# Eggerthella lenta culture metabolites at 48 h versus 6 h in arginine-supplemented Mega medium

Eggerthella lenta is a gut anaerobe able to ferment arginine via citrulline to ornithine. It was grown in Mega medium, a rich broth of peptone, yeast and meat extracts, sugars, short-chain fatty acids, hemin and vitamins, with extra L-arginine. Whole cultures taken at 6 h and 48 h were compared by hydrophilic-interaction LC-MS.

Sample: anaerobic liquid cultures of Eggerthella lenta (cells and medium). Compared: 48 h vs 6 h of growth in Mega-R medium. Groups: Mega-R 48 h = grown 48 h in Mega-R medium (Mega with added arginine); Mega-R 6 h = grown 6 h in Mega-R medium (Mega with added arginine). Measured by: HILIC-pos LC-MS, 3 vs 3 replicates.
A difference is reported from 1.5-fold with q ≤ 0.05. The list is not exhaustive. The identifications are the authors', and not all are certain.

Of 273 compounds compared, 32 were higher and 51 lower in “Mega-R 48 h” than in “Mega-R 6 h”.

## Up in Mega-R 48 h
- N-Acetylornithine [7.7x]
- N-Acetyltryptophan [5.4x]
- Ornithine [5.1x]
- His-Thr [4.9x]
- Histidine [4x]
- Inosine [3.9x]
- Citrulline [3.7x]
- 1-Methylguanosine [3x]
- Anserine [3x]
- Arg-Val [2.6x]
- N1,N8-Diacetylspermidine [2.5x]
- Deoxycytidine [2.5x]
- Cyclohexylamine [2.3x]
- N-Acetylphenylalanine [2.1x]
- N-Acetylglutamic acid [2.1x]
- Phosphocholine [1.9x]
- 5-Hydroxytryptophan [1.9x]
- N-Acetylglutamine [1.9x]
- N-Acetylserine [1.8x]
- His-Tyr [1.8x]
- His-Pro [1.8x]
- N6-Methyllysine [1.8x]
- N-Monomethylarginine [1.7x]
- 3-Methylhistidine [1.7x]
- Lys-Gln [1.7x]
- Cytidine [1.7x]
- Guanosine [1.7x]
- Lysine [1.6x]
- N1-Acetylspermidine [1.6x]
- N-Acetylmethionine [1.6x]
- N6,N6-Dimethyllysine [1.6x]
- beta-Alanine [1.5x]

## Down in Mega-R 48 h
- Arginine [130x]
- Adenosine [34x]
- Gln-Gly [16x]
- Phe-Arg [16x]
- Dethiobiotin [7.3x]
- Gln-Ala [4.1x]
- Val-Arg [3.5x]
- Ala-Thr [3.2x]
- Histamine [3x]
- Ala-Met [2.9x]
- Tyrosyl-Tryptophan [2.8x]
- DOPA [2.5x]
- Glycyl-Valine [2.5x]
- Isoleucyl-Alanine [2.4x]
- Ser-Asn [2.3x]
- Prolylglycine [2.3x]
- Trp-Val [2.2x]
- Lys-Phe [2.1x]
- Arg-Trp [2.1x]
- Trp-Thr [2.1x]
- Ala-Phe [2.1x]
- Ser-Val [2x]
- Val-Ser [2x]
- Putrescine [2x]
- Alanyl-lysine [2x]
- Ser-Gln [2x]
- Isoleucyl-Phenylalanine [1.9x]
- Val-Phe [1.9x]
- Methionyl-Valine [1.9x]
- Pro-Ala [1.8x]
- Met-Gln [1.8x]
- Phe-Gly [1.8x]
- Ile-Thr [1.8x]
- Pro-Phe [1.7x]
- Valyl-Methionine [1.7x]
- Tyr-Met [1.7x]
- Val-Ala [1.7x]
- Val-Gln [1.7x]
- Phe-Ser [1.6x]
- Met-Thr [1.6x]
- Ile-Val [1.6x]
- Ala-Ala [1.6x]
- Arg-Phe [1.5x]
- Val-Lys [1.5x]
- Ile-Ile [1.5x]
- Arginyl-alanine [1.5x]
- Choline [1.5x]
- Ile-Gln [1.5x]
- Ile-Ser [1.5x]
- Tyrosyl-Valine [1.5x]
- Ile-Pro [1.5x]

Arginine is the most depleted compound, along with the arginine-containing dipeptides Phe-Arg and Val-Arg. Ornithine, N-acetylornithine and citrulline all rise, consistent with arginine breakdown. Adenosine, dethiobiotin and many short dipeptides are also consumed.